**Mus musculus ATP-dependent RNA helicase DDX39A (Ddx39a) (entries 1 to 167 of 334)**

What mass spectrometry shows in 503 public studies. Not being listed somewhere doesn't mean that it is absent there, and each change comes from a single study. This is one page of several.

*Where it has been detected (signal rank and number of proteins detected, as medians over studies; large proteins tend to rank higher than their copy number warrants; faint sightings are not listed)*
pancreatic epithelial cells [rank 77 of 5400 (1 study)]
mIMCD-3 cells [rank 81 of 5100 (2 studies, 49 to 110)]
activated B cells [rank 100 of 7800 (2 studies, 94 to 110)]
pluripotent stem cells [rank 120 of 7000 (1 study)]
cytotoxic T cells [rank 120 of 6600 (5 studies, 110 to 190)]
kidney medullary cells [rank 120 of 4200 (1 study)]
T-cell blasts [rank 120 of 4100 (1 study)]
MutuDC cells [rank 190 of 6400 (1 study)]
small cell lung cancer cells [rank 190 of 5700 (1 study)]
Th2 cells [rank 220 of 7200 (2 studies, 150 to 280)]
CGR8 cells [rank 210 of 6000 (1 study)]
activated CD4+ T cells [rank 180 of 4600 (2 studies)]
activated T cells [rank 130 of 2300 (1 study)]
Hepa 1-6 cells [rank 240 of 7800 (1 study)]
C2C12 cells [rank 250 of 6100 (2 studies, 210 to 280)]
hepatoma cells [rank 300 of 8600 (1 study)]
Pfa1 cells [rank 210 of 4100 (1 study)]
embryonic stem cells [rank 250 of 4900 (26 studies, middle half 150 to 420)]
hematopoietic progenitor cells [rank 300 of 6600 (1 study)]
IMG microglial cells [rank 320 of 7700 (2 studies, 290 to 350)]
LM3 cells [rank 280 of 5800 (1 study)]
colon (Mus musculus with Citrobacter rodentium) [rank 260 of 4700 (1 study)]
lymph node T cells [rank 320 of 7000 (1 study)]
blastocyst [rank 290 of 4200 (5 studies, 160 to 740)]
round spermatids [rank 360 of 6100 (2 studies, 160 to 560)]
leukemia stem cells [rank 360 of 6100 (2 studies, 220 to 490)]
muscle satellite cells [rank 240 of 2700 (1 study)]
spleen B cells [rank 370 of 5900 (2 studies, 87 to 660)]
fetal liver HSPCs [rank 300 of 3800 (1 study)]
retinal progenitor cells [rank 350 of 4700 (1 study)]
embryonic cerebral cortex [rank 490 of 6200 (2 studies, 82 to 900)]
preCFU-E bone marrow progenitors [rank 420 of 4400 (1 study)]
activated splenocytes [rank 460 of 5000 (1 study)]
embryonic fibroblasts [rank 450 of 4800 (24 studies, middle half 240 to 800)]
T cells [rank 470 of 5100 (4 studies, 210 to 1400)]
Ba/F3 cells [rank 480 of 4900 (3 studies, 180 to 720)]
CD8+ T cells [rank 540 of 6100 (14 studies, middle half 240 to 770)]
pancreatic cancer organoids [rank 510 of 5100 (1 study)]
E0771 cells [rank 560 of 6000 (1 study)]
γδT17 cells [rank 570 of 6100 (1 study)]
cancer-associated fibroblasts [rank 540 of 5500 (1 study)]
thoracic aorta [rank 670 of 7900 (1 study)]
marginal zone B cells [rank 540 of 4900 (1 study)]
splenic marginal zone B cells [rank 540 of 4900 (1 study)]
MPC3 cells [rank 390 of 2500 (1 study)]
naive CD8+ T cells [rank 540 of 4700 (2 studies, 520 to 560)]
spinal cord macrophages [rank 730 of 8400 (1 study)]
thymus [rank 710 of 7800 (3 studies, 530 to 750)]
bone marrow pro/pre-B cells [rank 540 of 4200 (1 study)]
pre-B cells [rank 460 of 3000 (2 studies, 360 to 560)]
nucleus accumbens [rank 510 of 3400 (2 studies, 340 to 680)]
neural progenitor cells [rank 600 of 4600 (2 studies, 390 to 810)]
Paneth cells [rank 600 of 4600 (1 study)]
CD4+ T cells [rank 720 of 6600 (8 studies, middle half 450 to 1000)]
preMegE bone marrow progenitors [rank 580 of 4200 (1 study)]
blood progenitor cells [rank 820 of 8300 (1 study)]
pancreatic cancer cells [rank 790 of 7100 (1 study)]
testis [rank 730 of 5900 (7 studies, 180 to 1400)]
CLU177 cells [rank 620 of 4100 (1 study)]
muscle stem cells [rank 770 of 5900 (2 studies, 700 to 840)]
Paneth cells (Mus musculus with Salmonella enterica) [rank 680 of 4600 (1 study)]
CT26 cells [rank 460 of 2100 (1 study)]
Th17 cells [rank 690 of 4600 (2 studies, 620 to 760)]
spleen [rank 820 of 6300 (12 studies, middle half 480 to 1000)]
NIH-3T3 cells [rank 690 of 4300 (9 studies, middle half 210 to 810)]
BV-2 cells [rank 820 of 6000 (5 studies, 180 to 1400)]
gastruloids [rank 760 of 5000 (1 study)]
iKras PDAC cells [rank 770 of 5100 (1 study)]
neural stem cells [rank 680 of 4000 (3 studies, 320 to 1000)]
tenocytes [rank 850 of 6200 (1 study)]
neuroblastoma tumor [rank 1000 of 8200 (2 studies, 210 to 1800)]
spleen T cells [rank 650 of 3300 (1 study)]
Hoxb8 progenitor cells [rank 770 of 4800 (1 study)]
B cells [rank 880 of 6000 (3 studies, 340 to 1800)]
spermatocytes [rank 950 of 7000 (1 study)]
AML cells [rank 870 of 5600 (1 study)]
mammary tumor cells [rank 610 of 2700 (1 study)]
mini-oocytes [rank 920 of 6000 (1 study)]
anterior presomitic mesoderm [rank 1000 of 7500 (1 study)]
bone marrow stromal cells [rank 340 of 800 (1 study)]
bone marrow inflammatory monocytes [rank 990 of 6700 (1 study)]
natural killer cells [rank 830 of 4600 (2 studies, 740 to 910)]
Pfa1 embryonic fibroblasts [rank 540 of 1900 (1 study)]
C2C12 myoblasts [rank 510 of 1700 (1 study)]
somites [rank 1100 of 7500 (1 study)]
RIL-175 cells [rank 540 of 1900 (1 study)]
macrophages [rank 920 of 5500 (2 studies, 610 to 1200)]
morula [rank 730 of 3300 (3 studies, 430 to 1500)]
AML12 cells [rank 800 of 3900 (2 studies, 720 to 880)]
B16-F10 cells [rank 1100 of 7400 (1 study)]
primary myoblasts [rank 930 of 5000 (2 studies, 800 to 1000)]
splenic CD4+ T cells [rank 540 of 1700 (1 study)]
LLC cells [rank 970 of 5500 (1 study)]
bone marrow-derived dendritic cells [rank 750 of 3200 (1 study)]
posterior presomitic mesoderm [rank 1100 of 7400 (1 study)]
bone marrow-derived macrophages (Mus musculus with Mycobacterium avium) [rank 620 of 2100 (1 study)]
LSK hematopoietic stem and progenitor cells [rank 530 of 1500 (1 study)]
oocytes [rank 840 of 3900 (3 studies, 570 to 1200)]
intestinal organoids [rank 920 of 4600 (3 studies, 650 to 1100)]
intestinal epithelial cells [rank 1200 of 7300 (1 study)]
bEnd.3 cells [rank 1000 of 5300 (2 studies, 320 to 1700)]
Hoxb8-derived neutrophils [rank 890 of 3900 (1 study)]
granulosa cells [rank 830 of 3200 (1 study)]
intestine [rank 1300 of 7600 (3 studies, 800 to 3100)]
head [rank 1100 of 5800 (1 study)]
ileum [rank 1200 of 6100 (1 study)]
N9 microglia [rank 1200 of 6300 (1 study)]
rod photoreceptors [rank 490 of 1100 (1 study)]
C2C12 myotubes [rank 930 of 3700 (4 studies, 660 to 1200)]
pancreas [rank 1300 of 7400 (2 studies, 620 to 2100)]
intestinal crypt (Paneth cell-enriched) [rank 490 of 1000 (1 study)]
NSC-34 cells [rank 1300 of 6300 (1 study)]
Neuro-2a cells [rank 1200 of 5200 (4 studies, 730 to 1300)]
intestinal villus [rank 520 of 1000 (1 study)]
neural retina [rank 1300 of 6200 (2 studies, 1100 to 1500)]
neocortex [rank 1200 of 5100 (1 study)]
KPK cells [rank 990 of 3700 (1 study)]
KP-1 cells [rank 1000 of 3600 (1 study)]
TtT/GF cells [rank 740 of 2000 (1 study)]
RAW264.7 cells [rank 890 of 2800 (5 studies, 590 to 1800)]
naive CD4+ T cells [rank 1000 of 3800 (3 studies, 140 to 1100)]
embryo head [rank 1500 of 7400 (1 study)]
cardiac outflow tract [rank 1400 of 6200 (1 study)]
immortalized macrophages [rank 1000 of 3400 (2 studies, 930 to 1100)]
B16 cells [rank 1300 of 5600 (1 study)]
cortical projection neurons [rank 670 of 1400 (1 study)]
bone marrow-derived macrophages [rank 1000 of 3500 (10 studies, middle half 430 to 1500)]
GT1-7 cells [rank 1100 of 3700 (1 study)]
lineage-negative bone marrow cells [rank 1100 of 4000 (1 study)]
fibroblasts [rank 1400 of 6400 (2 studies, 580 to 2300)]
skeletal muscle [rank 1200 of 4200 (6 studies, 640 to 3300)]
Y1 cells [rank 1100 of 3400 (1 study)]
spermatogonia [rank 1400 of 5900 (2 studies, 1100 to 1800)]
Hoxb8-FL cells [rank 960 of 2600 (1 study)]
NCU10K cells [rank 1100 of 3600 (1 study)]
blood myeloid cells [rank 1500 of 6000 (1 study)]
8-cell embryo [rank 940 of 2400 (3 studies, 800 to 2000)]
bone marrow [rank 1300 of 4400 (4 studies, 800 to 1500)]
jejunum [rank 1500 of 5400 (3 studies, 870 to 1900)]
bone marrow monocytes [rank 1300 of 4100 (1 study)]
cortical neurons (Mus musculus with West Nile virus) [rank 1400 of 4800 (1 study)]
preosteoclasts [rank 1500 of 5600 (1 study)]
monocytic MDSCs [rank 900 of 1900 (1 study)]
blood basophils [rank 1300 of 3700 (1 study)]
3T3-L1 adipocytes [rank 1100 of 3000 (1 study)]
cultured microglia [rank 1800 of 7000 (1 study)]
full-grown oocytes [rank 1300 of 3800 (2 studies, 1000 to 1600)]
colon epithelial cells [rank 1500 of 4700 (5 studies, 360 to 2900)]
spinal cord neural stem cells [rank 1600 of 5400 (1 study)]
distal colon [rank 1700 of 6000 (1 study)]
bone marrow neutrophils [rank 1400 of 4000 (3 studies, 800 to 2300)]
proximal colon [rank 1700 of 5900 (1 study)]
hepatocytes [rank 1500 of 4900 (4 studies, 340 to 3300)]
Hoxb8-derived macrophages [rank 1600 of 5100 (2 studies, 1400 to 1900)]
small intestine [rank 1800 of 6000 (2 studies, 1600 to 2000)]
stomach [rank 2100 of 7700 (3 studies, 1800 to 2600)]
induced regulatory T cells [rank 1400 of 3800 (1 study)]
osteoclasts [rank 1400 of 3400 (1 study)]
ovary [rank 2000 of 6900 (2 studies, 1200 to 2700)]
gonadal white adipocytes [rank 2100 of 7600 (1 study)]
peritoneal macrophages [rank 2000 of 6800 (1 study)]
peritoneal exudate cells [rank 1700 of 4700 (1 study)]
podocytes [rank 2100 of 7400 (1 study)]
brain [rank 2000 of 6700 (9 studies, middle half 1800 to 2700)]
colon [rank 1500 of 3400 (11 studies, middle half 1200 to 1700)]
lung tumor-derived cells [rank 1100 of 1800 (1 study)]
skin [rank 1300 of 2700 (3 studies, 460 to 1600)]